# Bacillus subtilis fliI – Flagellum-specific ATP synthase

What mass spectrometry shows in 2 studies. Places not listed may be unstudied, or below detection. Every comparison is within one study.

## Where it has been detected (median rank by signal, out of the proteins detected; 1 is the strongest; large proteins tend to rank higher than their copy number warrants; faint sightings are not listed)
• cultured cells — no. 940 of 1600 (1 study)
• pellicle biofilm — no. 1200 of 2500 (1 study)

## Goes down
• 20 h vs 8 h of biofilm growth [pellicle biofilm of Bacillus subtilis NCIB 3610]: 2.5-fold (n=3)